Pseudomonas aeruginosa PA4455 (Intermembrane phospholipid transport system permease protein MlaE) [Q9HVW2]

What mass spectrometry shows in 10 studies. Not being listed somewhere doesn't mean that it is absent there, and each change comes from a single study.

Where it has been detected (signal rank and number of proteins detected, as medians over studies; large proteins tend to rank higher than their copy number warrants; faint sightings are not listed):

cultured cells (Pseudomonas aeruginosa with Pseudomonas phage WCHPA-P1)	no. 290 of 3400 (1 study)
cultured cells	no. 1200 of 3300 (7 studies, 120 to 2200)
cultured cells (Pseudomonas aeruginosa with Pseudomonas phage phiKZ)	no. 1200 of 2700 (1 study)
intracellular in epithelial cells (Pseudomonas aeruginosa with Homo sapiens)	no. 2500 of 4200 (1 study)

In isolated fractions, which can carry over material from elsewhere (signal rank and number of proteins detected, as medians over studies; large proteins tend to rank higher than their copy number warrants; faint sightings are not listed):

cultured cells, extracellular vesicles	no. 290 of 1200 (1 study)

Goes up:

Pseudomonas aeruginosa clinical isolate LESB58 grown in cation-adjusted Mueller-Hinton broth | carbenicillin (4 h) vs untreated 4 h control | 2.5-fold (n=4)